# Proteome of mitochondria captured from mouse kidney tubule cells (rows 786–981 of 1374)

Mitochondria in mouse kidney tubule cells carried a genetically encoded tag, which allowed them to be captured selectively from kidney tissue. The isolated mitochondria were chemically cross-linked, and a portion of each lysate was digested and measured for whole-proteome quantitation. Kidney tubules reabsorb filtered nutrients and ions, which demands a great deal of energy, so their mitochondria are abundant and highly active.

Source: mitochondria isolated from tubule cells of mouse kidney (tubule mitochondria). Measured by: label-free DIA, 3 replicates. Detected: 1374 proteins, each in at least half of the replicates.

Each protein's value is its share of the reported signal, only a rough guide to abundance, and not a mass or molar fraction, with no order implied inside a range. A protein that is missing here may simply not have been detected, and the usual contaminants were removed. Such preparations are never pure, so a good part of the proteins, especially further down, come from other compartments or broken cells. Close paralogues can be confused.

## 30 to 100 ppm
Gene name	Protein
Aars2	Alanine--tRNA ligase, mitochondrial
Abhd16a	Phosphatidylserine lipase ABHD16A
Acp6	Lysophosphatidic acid phosphatase type 6
Acsl5	Long-chain-fatty-acid--CoA ligase 5
Actr2	Actin-related protein 2
Add1	Alpha-adducin
Amn	Protein amnionless
Ap1b1	AP-1 complex subunit beta-1
Apoe	Apolipoprotein E
Apoh	Beta-2-glycoprotein 1
Arf6	ADP-ribosylation factor 6
Arl8b	ADP-ribosylation factor-like protein 8B
Atp6v1f	V-type proton ATPase subunit F
Atp6v1g1	V-type proton ATPase subunit G 1
Atpaf1	ATP synthase mitochondrial F1 complex assembly factor 1
Bckdk	Branched-chain alpha-ketoacid dehydrogenase kinase
Bpnt2	Golgi-resident adenosine 3',5'-bisphosphate 3'-phosphatase
Btd	Biotinidase
Cdh1	Cadherin-1
Chchd6	MICOS complex subunit Mic25
Cisd1	CDGSH iron-sulfur domain-containing protein 1
Col4a1	Collagen alpha-1(IV) chain
Col6a1	Collagen alpha-1(VI) chain
Comt	Catechol O-methyltransferase
Coq3	Ubiquinone biosynthesis O-methyltransferase, mitochondrial
Coq4	Ubiquinone biosynthesis protein COQ4 homolog, mitochondrial
Coq6	Ubiquinone biosynthesis monooxygenase COQ6, mitochondrial
Cox15	Heme A synthase COX15
Cyb5r1	NADH-cytochrome b5 reductase 1
Cyp4a10	Cytochrome P450 4A10
Cyp4a14	Cytochrome P450 4A14
D1Pas1/Ddx3y/Ddx3x	Putative ATP-dependent RNA helicase Pl10
Des	Desmin
Dhodh	Dihydroorotate dehydrogenase (quinone), mitochondrial
Dnajb11	DnaJ homolog subfamily B member 11
Egf	Pro-epidermal growth factor
Ehd4	EH domain-containing protein 4
Emc1	ER membrane protein complex subunit 1
Emc2	ER membrane protein complex subunit 2
Emc6	ER membrane protein complex subunit 6
Emc8	ER membrane protein complex subunit 8
Epb41	Protein 4.1
Epb41l3	Band 4.1-like protein 3
Ephx1	Epoxide hydrolase 1
Ergic1	Endoplasmic reticulum-Golgi intermediate compartment protein 1
Esyt1	Extended synaptotagmin-1
Esyt2	Extended synaptotagmin-2
Faf2	FAS-associated factor 2
Fam151a	Protein FAM151A
Fhit	Bis(5'-adenosyl)-triphosphatase
Flad1	FAD synthase
Fuca2	Plasma alpha-L-fucosidase
Galnt2	Polypeptide N-acetylgalactosaminyltransferase 2
Galnt3	Polypeptide N-acetylgalactosaminyltransferase 3
Gc	Vitamin D-binding protein
Gfer	FAD-linked sulfhydryl oxidase ALR
Ghitm	Growth hormone-inducible transmembrane protein
Gnai2	Guanine nucleotide-binding protein G(i) subunit alpha-2
Gnai3	Guanine nucleotide-binding protein G(i) subunit alpha-3
Gpam	Glycerol-3-phosphate acyltransferase 1, mitochondrial
Gpi	Glucose-6-phosphate isomerase
Grsf1	G-rich sequence factor 1
Hdhd2	Haloacid dehalogenase-like hydrolase domain-containing protein 2
Hdhd3	Haloacid dehalogenase-like hydrolase domain-containing protein 3
Hgsnat	Heparan-alpha-glucosaminide N-acetyltransferase
Hscb	Iron-sulfur cluster co-chaperone protein HscB
Hsd17b11	Estradiol 17-beta-dehydrogenase 11
Hsp90ab1	Heat shock protein HSP 90-beta
Hspa1b/Hspa1a	Heat shock 70 kDa protein 1B
Hspg2	Basement membrane-specific heparan sulfate proteoglycan core protein
Htra2	Serine protease HTRA2, mitochondrial
Itga6	Integrin alpha-6
Itm2b	Integral membrane protein 2B
Itpr1	Inositol 1,4,5-trisphosphate-gated calcium channel ITPR1
Jup	Junction plakoglobin
Lmna	Prelamin-A/C
Lyrm4	LYR motif-containing protein 4
Mars2	Methionine--tRNA ligase, mitochondrial
Mcat	Malonyl-CoA-acyl carrier protein transacylase, mitochondrial
Mfn2	Mitofusin-2
Mrpl15	Large ribosomal subunit protein uL15m
Mrpl18	Large ribosomal subunit protein uL18m
Mrpl2	Large ribosomal subunit protein uL2m
Mrpl24	Large ribosomal subunit protein uL24m
Mrpl3	Large ribosomal subunit protein uL3m
Mrpl46	Large ribosomal subunit protein mL46
Mrps17	Small ribosomal subunit protein uS17m
Mrps21	Small ribosomal subunit protein bS21m
Mrps35	Small ribosomal subunit protein mS35
Msrb2	Methionine-R-sulfoxide reductase B2, mitochondrial
Mtfp1	Mitochondrial fission process protein 1
Mthfd1	C-1-tetrahydrofolate synthase, cytoplasmic
Mtif2	Translation initiation factor IF-2, mitochondrial
Mttp	Microsomal triglyceride transfer protein large subunit
Mup2	Major urinary protein 2
Myh14	Myosin-14
Myl6	Myosin light polypeptide 6
Ncbp2as2	Ncbp2 antisense 2 (head to head)
Ndufaf4	NADH dehydrogenase [ubiquinone] 1 alpha subcomplex assembly factor 4
Ndufaf5	Arginine-hydroxylase NDUFAF5, mitochondrial
Ndufaf7	Protein arginine methyltransferase NDUFAF7, mitochondrial
Nipsnap3b	Protein NipSnap homolog 3B
Nln	Neurolysin, mitochondrial
Nme3	Nucleoside diphosphate kinase 3
Nt5c2	Cytosolic purine 5'-nucleotidase
Nudt8	Mitochondrial coenzyme A diphosphatase NUDT8
Pcbd2	Pterin-4-alpha-carbinolamine dehydratase 2
Pdp1	[Pyruvate dehydrogenase [acetyl-transferring]]-phosphatase 1, mitochondrial
Pgk1	Phosphoglycerate kinase 1
Pgrmc1	Membrane-associated progesterone receptor component 1
Plxnb2	Plexin-B2
Pnpla6	Patatin-like phospholipase domain-containing protein 6
Poldip2	Polymerase delta-interacting protein 2
Ppif	Peptidyl-prolyl cis-trans isomerase F, mitochondrial
Ppt2	Lysosomal thioesterase PPT2
Ptpmt1	Phosphatidylglycerophosphatase and protein-tyrosine phosphatase 1
Pxmp2	Peroxisomal membrane protein 2
Pycr2	Pyrroline-5-carboxylate reductase 2
Qrsl1	Glutamyl-tRNA(Gln) amidotransferase subunit A, mitochondrial
Rpl15	Large ribosomal subunit protein eL15
Rpl18	Large ribosomal subunit protein eL18
Scamp3	Secretory carrier-associated membrane protein 3
Scarb2	Lysosome membrane protein 2
Sec11a	Signal peptidase complex catalytic subunit SEC11A
Sec22b	Vesicle-trafficking protein SEC22b
Serhl	Serine hydrolase-like protein
Slc22a13	Solute carrier family 22 member 13
Slc25a19	Mitochondrial thiamine pyrophosphate carrier
Slc2a2	Solute carrier family 2, facilitated glucose transporter member 2
Slc30a9	Proton-coupled zinc antiporter SLC30A9, mitochondrial
Slco1a6	Solute carrier organic anion transporter family member 1A6
Sod1	Superoxide dismutase [Cu-Zn]
Sord	Sorbitol dehydrogenase
Sptbn2	Spectrin beta chain
Tcn2	Transcobalamin-2
Tf	Serotransferrin
Timm29	Mitochondrial import inner membrane translocase subunit Tim29
Timm8a1	Mitochondrial import inner membrane translocase subunit Tim8 A
Timm8b	Mitochondrial import inner membrane translocase subunit Tim8 B
Tm7sf3	Transmembrane 7 superfamily member 3
Tmt1a2	Methyltransferase like 7A2
Tspan8	Tetraspanin-8
Tubb2a/Tubb2b	Tubulin beta-2A chain
Txnrd2	Thioredoxin reductase 2, mitochondrial
Ugt2b34	UDP-glucuronosyltransferase
Uqcc2	Ubiquinol-cytochrome c reductase complex assembly factor 2
Xpnpep1	Xaa-Pro aminopeptidase 1

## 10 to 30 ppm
Gene	Protein name
Abhd14b	Putative protein-lysine deacylase ABHD14B
Akr1b10	aldose reductase
Ap1g1	AP-1 complex subunit gamma-1
Atp1b3	Sodium/potassium-transporting ATPase subunit beta-3
Bsnd	Barttin
Calb1	Calbindin
Ces1c	Carboxylesterase 1C
Cfl1	Cofilin-1
Clic5	Chloride intracellular channel protein 5
Cst3	Cystatin-C
Dnajc3	DnaJ homolog subfamily C member 3
Dnase1	Deoxyribonuclease-1
Dync1h1	Cytoplasmic dynein 1 heavy chain 1
Enpp3	Ectonucleotide pyrophosphatase/phosphodiesterase family member 3
Fdx2	Ferredoxin-2, mitochondrial
Flot1	Flotillin-1
Gatb	Glutamyl-tRNA(Gln) amidotransferase subunit B, mitochondrial
Ggh	Gamma-glutamyl hydrolase
Gsta2/Gsta1	Glutathione S-transferase A2
Iqgap1	Ras GTPase-activating-like protein IQGAP1
Lnpep	Leucyl-cystinyl aminopeptidase
Man1a1	Mannosyl-oligosaccharide 1,2-alpha-mannosidase IA
Mipep	Mitochondrial intermediate peptidase
Mmab	Corrinoid adenosyltransferase MMAB
Mrpl27	Large ribosomal subunit protein bL27m
Mrpl28	Large ribosomal subunit protein bL28m
Msn	Moesin
Mup18/Mup17/Mup6/…	Major urinary protein 18
Myl12b	Myosin regulatory light chain 12B
Obp1b	Odorant-binding protein 1b
Pls1	Plastin-1
Rab5b	Ras-related protein Rab-5B
Rbp4	Retinol-binding protein 4
Rmdn1	Regulator of microtubule dynamics protein 1
Rpl13	Large ribosomal subunit protein eL13
Rpl7	Large ribosomal subunit protein uL30
Rplp2	Large ribosomal subunit protein P2
Sco2	Protein SCO2 homolog, mitochondrial
Slc5a8	Sodium-coupled monocarboxylate transporter 1
Smpd1	Sphingomyelin phosphodiesterase
Ssbp1	Single-stranded DNA-binding protein, mitochondrial
Tagln2	Transgelin-2
Tars2	Threonine--tRNA ligase, mitochondrial
Tecr	Very-long-chain enoyl-CoA reductase
Tln1	Talin-1
Tmem175	Endosomal/lysosomal proton channel TMEM175
Ttr	Transthyretin
Tubb5	Tubulin beta-5 chain
Uqcc1	Ubiquinol-cytochrome c reductase complex assembly factor 1